ppnP, Pyrimidine/purine nucleoside phosphorylase in Pseudomonas putida

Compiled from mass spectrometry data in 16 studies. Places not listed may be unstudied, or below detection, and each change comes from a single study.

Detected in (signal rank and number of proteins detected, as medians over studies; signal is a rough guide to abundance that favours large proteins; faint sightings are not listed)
* cultured cells	no. 460 of 2000 (16 studies, middle half 360 to 650)

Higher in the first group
* engineered Pseudomonas putida KT2440 strain 2162 cells | gacA deletion vs parent strain | 2.1-fold (n=4)
* Pseudomonas putida KT2440 isoprenol-producing CRISPRi strains | CRISPRi of PP_0812, PP_0815 vs control strain | 1.7-fold (n=3)
* Pseudomonas putida KT2440 isoprenol-producing CRISPRi strains | CRISPRi of PP_0812, PP_4189 vs control strain | 1.8-fold (n=3)
* Pseudomonas putida KT2440 isoprenol-producing CRISPRi strains | CRISPRi of PP_0813, PP_0814 vs control strain | 1.8-fold (n=3)
* Pseudomonas putida KT2440 isoprenol-producing CRISPRi strains | CRISPRi of PP_0813, PP_0815, PP_1317 vs control strain | 1.8-fold (n=3)
* Pseudomonas putida KT2440 CRISPRi strains engineered for isoprenol production | CRISPRi PP_0368+PP_0528+PP_0812 vs control strain | 1.8-fold (n=3)
* Pseudomonas putida KT2440 CRISPRi strains engineered for isoprenol production | CRISPRi PP_0368+PP_0812+PP_0813+PP_0815 vs control strain | 1.5-fold (n=3)
* Pseudomonas putida KT2440 CRISPRi strains engineered for isoprenol production | CRISPRi PP_0368+PP_0812+PP_4189 vs control strain | 1.5-fold (n=3)
* Pseudomonas putida KT2440 CRISPRi strains engineered for isoprenol production | CRISPRi PP_0812+PP_0815+PP_4189 vs control strain | 1.6-fold (n=3); this study has 3 more such comparisons

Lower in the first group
* Pseudomonas putida KT2440 wild-type strain cultures | acetate vs glucose as carbon source | 2.8-fold (n=3)
* Pseudomonas putida KT2440 wild-type strain cultures | glucose with acetate vs glucose alone | 2.5-fold (n=3)
* Pseudomonas putida KT2440 engineered strain 2595 | 48 h vs 8 h in deepwell plates | 6.6-fold (n=3)
* Pseudomonas putida KT2440 cells | 0.5 uM PQQ vs DMSO, start-phase culture | 1.6-fold (n=4)
* Pseudomonas putida KT2440 cells | 50 uM PQQ vs DMSO, start-phase culture | 3.3-fold (n=4)
* genome-reduced Pseudomonas putida KT2440 SEM1.4 cells grown on acetate minimal medium | acetate-evolved clone vs parental strain, both grown in 100 mM acetate | 6.8-fold (n=4)
* genome-reduced Pseudomonas putida KT2440 SEM1.4 cells grown on acetate minimal medium | gacA E197K and fabB L77P double mutant vs parental strain, both grown in 100 mM acetate | 3.5-fold (n=4)